Urine proteome of treatment-naive Crohn's disease compared with healthy adults

Urine from adults newly diagnosed with Crohn's disease, collected before treatment, was compared with urine from healthy controls using label-free mass spectrometry. Crohn's disease is a chronic inflammatory disease that can affect any part of the gut, often the ileum, with patchy transmural inflammation. Urinary changes may reflect plasma proteins that pass the kidney filter during systemic inflammation.

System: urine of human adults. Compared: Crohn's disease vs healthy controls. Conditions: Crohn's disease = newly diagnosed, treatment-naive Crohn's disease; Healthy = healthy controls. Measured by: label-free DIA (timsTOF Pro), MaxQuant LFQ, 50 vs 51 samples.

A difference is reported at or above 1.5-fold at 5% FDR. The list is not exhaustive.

Of 671 proteins compared, 35 were higher and 32 lower in “Crohn's disease” than in “Healthy”.

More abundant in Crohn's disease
gene,protein name,factor,consistent replicates
IGKV3-15,Immunoglobulin kappa variable 3-15,4.2×,40/50
IGHV3-30-5,Immunoglobulin heavy variable 3-30-5,3.5×,45/50
CD27,CD27 antigen,3.5×,47/50
CD300E,CMRF35-like molecule 2,3.3×,45/50
IGHV1-18,Immunoglobulin heavy variable 1-18,3×,37/50
LILRA5,Leukocyte immunoglobulin-like receptor subfamily A member 5,3×,38/50
DMBT1,Scavenger receptor cysteine-rich domain-containing protein DMBT1,2.4×,36/50
SH3BGRL3,SH3 domain-binding glutamic acid-rich-like protein 3,2.4×,37/50
IGHV3-9,Immunoglobulin heavy variable 3-9,2.3×,41/50
C9,Complement component C9,2.1×,47/50
ANXA5,Annexin A5,2.1×,44/50
IGKC,Immunoglobulin kappa constant,2×,41/50
PLG,Plasminogen,2×,38/50
SIAE,Sialate O-acetylesterase,1.9×,41/50
CFHR1,Complement factor H-related protein 1,1.9×,40/50
PLA2G15,Lysosomal phospholipase A and acyltransferase,1.9×,43/50
NEU1,Sialidase-1,1.9×,41/50
IGLL5,Immunoglobulin lambda-like polypeptide 5,1.9×,38/50
CP,Ceruloplasmin,1.9×,39/50
PGLYRP1,Peptidoglycan recognition protein 1,1.8×,42/50
CTTN,Src substrate cortactin,1.8×,36/50
NHERF1,Na(+)/H(+) exchange regulatory cofactor NHE-RF1,1.8×,37/50
AGT,Angiotensinogen,1.7×,39/50
SIRPB1,Signal-regulatory protein beta-1,1.7×,36/50
JAM3,Junctional adhesion molecule C,1.7×,36/50
CLN5,Bis(monoacylglycero)phosphate synthase CLN5,1.7×,40/50
SERPINA3,Alpha-1-antichymotrypsin,1.6×,38/50
SPINT1,Kunitz-type protease inhibitor 1,1.6×,37/50
ATP1B1,Sodium/potassium-transporting ATPase subunit beta-1,1.6×,44/50
GALNS,N-acetylgalactosamine-6-sulfatase,1.6×,37/50
CAB39,Calcium-binding protein 39,1.6×,38/50
FGG,Fibrinogen gamma chain,1.6×,35/50
HSPA9,"Stress-70 protein, mitochondrial",1.6×,38/50
SERPINA1,Alpha-1-antitrypsin,1.5×,43/50
IGHV5-51,Immunoglobulin heavy variable 5-51,1.5×,36/50

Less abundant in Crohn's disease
symbol,description,factor,consistent replicates
COMP,Cartilage oligomeric matrix protein,10×,35/50
RNASE1,Ribonuclease pancreatic,3.6×,46/50
TWSG1,Twisted gastrulation protein homolog 1,3.4×,44/50
FBLN2,Fibulin-2,3.2×,37/50
CD300LG,CMRF35-like molecule 9,3.2×,45/50
CNTFR,Ciliary neurotrophic factor receptor subunit alpha,2.6×,46/50
SERPINF2,Alpha-2-antiplasmin,2.4×,42/50
CALR,Calreticulin,2.3×,36/50
OAF,Out at first protein homolog,2.2×,36/50
GSTA1,Glutathione S-transferase A1,2.1×,36/50
GALNT18,Polypeptide N-acetylgalactosaminyltransferase 18,2.1×,44/50
THBD,Thrombomodulin,2.1×,39/50
VTA1,Vacuolar protein sorting-associated protein VTA1 homolog,2×,39/50
CUTA,Protein CutA,2×,39/50
PROCR,Endothelial protein C receptor,2×,47/50
MPST,3-mercaptopyruvate sulfurtransferase,1.9×,39/50
PPIB,Peptidyl-prolyl cis-trans isomerase B,1.8×,40/50
FAM3B,Protein FAM3B,1.8×,41/50
MMRN2,Multimerin-2,1.8×,37/50
MCAM,Cell surface glycoprotein MUC18,1.7×,39/50
CD248,Endosialin,1.7×,37/50
NUTF2,Nuclear transport factor 2,1.7×,44/50
COMT,Catechol O-methyltransferase,1.7×,37/50
QPCT,Glutaminyl-peptide cyclotransferase,1.7×,45/50
UPK2,Uroplakin-2,1.7×,38/50
FAM3C,Protein FAM3C,1.7×,44/50
CHMP4B,Charged multivesicular body protein 4b,1.7×,36/50
UPK1A,Uroplakin-1a,1.6×,35/50
PROZ,Vitamin K-dependent protein Z,1.6×,38/50
KLK1,Kallikrein-1,1.6×,36/50
GAS6,Growth arrest-specific protein 6,1.6×,39/50
C1RL,Complement C1r subcomponent-like protein,1.5×,36/50

Proteins raised in Crohn's disease include immunoglobulin chains, the lymphocyte marker CD27, complement C9, ceruloplasmin, plasminogen and alpha-1-antichymotrypsin, which fits a systemic inflammatory and humoral immune response. Lower proteins include cartilage oligomeric matrix protein, pancreatic-type ribonuclease, several endothelial and anticoagulant surface proteins such as thrombomodulin and endothelial protein C receptor, and the uroplakins of the bladder lining. Part of this pattern is also seen in ulcerative colitis.